# VIT_16s0013g00520 (GTP-binding protein YPTM2) in Vitis vinifera

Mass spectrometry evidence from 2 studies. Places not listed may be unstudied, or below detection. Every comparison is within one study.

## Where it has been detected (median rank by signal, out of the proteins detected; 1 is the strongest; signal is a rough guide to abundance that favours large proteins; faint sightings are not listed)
  berry mesocarp [rank 270 of 1400 (1 study)]
  leaf petiole [rank 710 of 3900 (1 study)]
  leaf petiole (Vitis vinifera with Grapevine red blotch virus) [rank 820 of 4000 (1 study)]
  leaf (Vitis vinifera with Grapevine red blotch virus) [rank 930 of 3000 (1 study)]
  young leaf (Vitis vinifera with Grapevine red blotch virus) [rank 920 of 2400 (1 study)]
  young leaf [rank 920 of 2400 (1 study)]
  leaf [rank 1000 of 2900 (1 study)]

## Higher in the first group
  berry mesocarp of Niagara Rosada grapevine; veraison vs pre-veraison: 2x (n=3)
  berry mesocarp of Niagara Rosada grapevine; post-veraison vs pre-veraison: 2x (n=3)